Nptx1, Neuronal pentraxin-1 in Mus musculus [Q62443]

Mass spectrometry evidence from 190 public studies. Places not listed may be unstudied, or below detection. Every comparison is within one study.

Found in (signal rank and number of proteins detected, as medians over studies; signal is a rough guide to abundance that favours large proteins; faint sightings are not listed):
* cerebrospinal fluid: no. 150 of 1100 (7 studies, 95 to 230)
* cultured hippocampal neurons: no. 380 of 4400 (1 study)
* hippocampal neurons: no. 650 of 7300 (2 studies, 220 to 1100)
* Purkinje cells: no. 510 of 2600 (1 study)
* nucleus accumbens: no. 850 of 5400 (1 study)
* prefrontal cortex: no. 910 of 5600 (4 studies, 790 to 1200)
* hippocampus: no. 810 of 4100 (46 studies, middle half 690 to 1000)
* frontal cortex: no. 950 of 5400 (2 studies, 830 to 1100)
* corpus callosum: no. 990 of 5100 (2 studies, 520 to 1400)
* dentate gyrus: no. 870 of 3800 (2 studies, 480 to 1300)
* iKras PDAC cells: no. 1000 of 5100 (1 study)
* hippocampal CA pyramidal cell layer: no. 910 of 3800 (1 study)
* thalamus: no. 1100 of 5200 (2 studies, 790 to 1400)
* spinal cord stem cell cultures: no. 1400 of 7700 (1 study)
* cortex: no. 1000 of 3400 (4 studies, 730 to 1300)
* cerebral cortex: no. 1200 of 4800 (14 studies, middle half 980 to 1600)
* cerebellum: no. 1300 of 4500 (10 studies, middle half 830 to 1600)
* brain: no. 1300 of 4400 (44 studies, middle half 1100 to 1600)
* motor cortex: no. 920 of 2100 (1 study)
* dentate gyrus granule cell layer: no. 1300 of 3700 (1 study)
* hippocampal graft (Homo sapiens with Mus musculus): no. 1900 of 7600 (1 study)
* neural stem cells: no. 1500 of 4000 (1 study)
* hypothalamus: no. 2000 of 6200 (6 studies, 1600 to 3800)
* medial prefrontal cortex: no. 1300 of 2400 (1 study)
* striatum: no. 2000 of 5700 (7 studies, 950 to 3100)
* hippocampal slice culture: no. 1100 of 1800 (1 study)
* spinal cord neural stem cells: no. 1900 of 5400 (1 study)
* forebrain excitatory neurons: no. 1800 of 4700 (1 study)
* forebrain: no. 1200 of 1800 (1 study)
* blood myeloid cells: no. 2300 of 6000 (1 study)
* pancreatic islets: no. 3800 of 8400 (3 studies, 3200 to 5100)
* midbrain: no. 3100 of 5100 (1 study)
* dorsal root ganglion: no. 4300 of 8800 (2 studies, 4200 to 4400)
* C2C12 cells: no. 4000 of 7200 (1 study)
* LLC cells: no. 3700 of 5500 (1 study)
* retina: no. 4500 of 7500 (2 studies, 3900 to 5100)
* microglia: no. 4700 of 7700 (2 studies, 3100 to 6300)
* primary myoblasts: no. 4100 of 6000 (1 study)
* brain endothelial cells: no. 4900 of 7200 (1 study)

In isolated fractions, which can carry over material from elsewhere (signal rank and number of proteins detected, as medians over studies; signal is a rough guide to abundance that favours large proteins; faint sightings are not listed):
* brain endothelial cells, culture medium: no. 100 of 2000 (1 study)
* 9091 pancreatic cancer cells, culture medium: no. 180 of 2700 (1 study)
* pancreatic cancer cells, culture medium: no. 270 of 2800 (1 study)
* brain, extracellular vesicles: no. 320 of 2900 (2 studies, 260 to 380)
* hippocampus, FACS-sorted mossy fiber synaptosomes: no. 440 of 2400 (1 study)
* brain endothelial cells, extracellular vesicles: no. 730 of 4900 (1 study)
* dermal microvascular endothelial cells, extracellular vesicles: no. 600 of 3300 (1 study)
* hippocampus, synaptosomes: no. 730 of 4900 (4 studies, 490 to 960)
* hippocampus, P2 membrane fraction: no. 560 of 2900 (1 study)
* forebrain, integral membranes: no. 470 of 1900 (1 study)
* hippocampus, synaptic membranes: no. 690 of 2900 (1 study)
* brain, membranes: no. 840 of 3900 (3 studies, 760 to 850)
* hippocampus, cytosol: no. 1300 of 7800 (1 study)
* cerebral cortex, synaptoneurosomes: no. 1400 of 8600 (1 study)
* striatum, synaptosomes: no. 1300 of 7800 (1 study)
* prefrontal cortex, synaptic membranes: no. 840 of 3100 (1 study)
* cerebral cortex, cytosol: no. 1400 of 8200 (1 study)
* small intestinal epithelial cells, membranes: no. 1200 of 6400 (1 study)
* cerebellum, synaptic membranes: no. 860 of 3000 (1 study)
* cerebral cortex, synaptosomes: no. 1300 of 6400 (2 studies, 1200 to 1400)
* brain, synaptoneurosomes: no. 1200 of 4300 (1 study)

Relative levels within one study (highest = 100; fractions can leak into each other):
* brain 100, kidney 13, liver 10
* brain 100, liver 17, kidney 14
* brain 100
* dorsal spinal cord 100, dorsal root ganglion 31, sciatic nerve 15
* hippocampus 100, frontal cortex 72, cerebellum 67, septum 63, down to olfactory bulb 35

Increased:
* 4 weeks vs 1 week of age, in brain of C57BL/6J mice: 5.7× (n=9)
* pexidartinib (PLX3397) microglia depletion vs untreated control, in cerebrospinal fluid of 3-month-old C57BL/6J mice: 2.2× (n=9)
* day 3 vs day 0 of reprogramming, wild-type, in mouse embryonic fibroblasts and early iPSC colonies during reprogramming with Yamanaka factors: quantified only in WT day 3 (n=3)
* day 3 vs day 0 of reprogramming, CYLD-deficient, in mouse embryonic fibroblasts and early iPSC colonies during reprogramming with Yamanaka factors: quantified only in KO day 3 (n=3)
* Elp3 knockout vs control, both DMSO, in mouse EPP2 pancreatic cancer cells with doxycycline-induced Cas9: 2.9× (n=5)
* Ctu1 knockout vs control, both with 50 nM rapamycin, in mouse EPP2 pancreatic cancer cells with doxycycline-induced Cas9: 2.2× (n=5)
* Elp3 knockout vs control, both with 50 nM rapamycin, in mouse EPP2 pancreatic cancer cells with doxycycline-induced Cas9: 3.3× (n=5)
* 50 nM rapamycin (40 h) vs DMSO in Ctu1 knockout cells, in mouse EPP2 pancreatic cancer cells with doxycycline-induced Cas9: 3× (n=5)
* 50 nM rapamycin (40 h) vs DMSO in Elp3 knockout cells, in mouse EPP2 pancreatic cancer cells with doxycycline-induced Cas9: 2.9× (n=5)
* Mfn2 knockout vs control, at 8 weeks, in YFP-high sorted Purkinje neurons of mice: 1.6× (n=3)

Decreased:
* trametinib plus nintedanib (3 days) vs untreated, in secreted proteins in concentrated culture supernatant of mouse 9091 pancreatic cancer cells: 38× (n=3)
* trametinib plus nintedanib (7 days) vs untreated, in secreted proteins in concentrated culture supernatant of mouse 9091 pancreatic cancer cells: 190× (n=3)
* 1 µM angiotensin II vs control, in small extracellular vesicles from mouse brain endothelial cells: 1.6× (n=3)
* Psme3 siRNA vs control luciferase siRNA, in mouse C2C12 myoblast cells: 2.3× (n=2)
* insulin glargine vs vehicle, in Atm knockout, in cerebellum of adult mice: 1.7× (n=3)
* A30P alpha-synuclein transgenic vs wild type, at 18 months of age, in cerebrospinal fluid of mice: 1.7× (n=6)
* 18 months vs 3 months of age, A30P transgenic, in cerebrospinal fluid of mice: 1.8× (n=6)
* oxaliplatin (50 uM, 48 h) vs vehicle, in cultured dorsal root ganglion explants of adult wild-type mice: 2.2× (n=4)
* oxaliplatin (25 uM, 48 h) vs vehicle, in cultured dorsal root ganglion explants of adult wild-type mice: 1.5× (n=4)
* BB94 vs DMSO, in conditioned medium of cultured pancreatic cancer cells derived from KPCP mouse tumors: 1.9× (n=3)
* spared nerve injury vs sham surgery, 7 days after, in sciatic nerve of 4-week-old male mice: 1.6× (n=6)
* spared nerve injury vs sham surgery, 14 days after, in sciatic nerve of 4-week-old male mice: 2.9× (n=6)

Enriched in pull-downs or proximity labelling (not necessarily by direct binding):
* light irradiation (100 mA) vs no light, in biotin-labeled proteins enriched from mouse cerebellum after in vivo photo-proximity labeling with GRID2 nanobody Nb381-DBF and labeling reagent 2: 4× (n=2)
* light irradiation (50 mA) vs 0 mA, in biotin-labeled proteins enriched from mouse cerebellum after in vivo photo-proximity labeling with GRID2 nanobody Nb381-DBF and labeling reagent 2: 2.2× (n=2)
* light irradiation (100 mA) vs no light, in biotin-labeled proteins enriched from mouse cerebellum after in vivo photo-proximity labeling with GRID2 nanobody Nb381-DBF and labeling reagent 3 (Hyd-PEG4-dBt): 3.2× (n=2)
* anti-IgLON5 antibody-induced IgLON5 cluster proximity labeling vs control IgG labeling, in primary hippocampal neurons from wild-type neonatal mice cultured to DIV12, biotinylated by antibody-guided proximity labeling: 8.4× (n=4)

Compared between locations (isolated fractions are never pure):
* isolated brain endothelial cells vs full brain tissue, in Mus musculus: 53× lower (n=4)
* dorsal spinal cord vs dorsal root ganglia, in Mus musculus: 3.1× higher (n=6)
* kidney vs brain, in Mus musculus: 7.9× lower (n=2)
* kidney vs brain, in Mus musculus: 7.1× lower (n=2)
* liver vs brain, in Mus musculus: 9.7× lower (n=2)
* liver vs brain, in Mus musculus: 5.8× lower (n=2)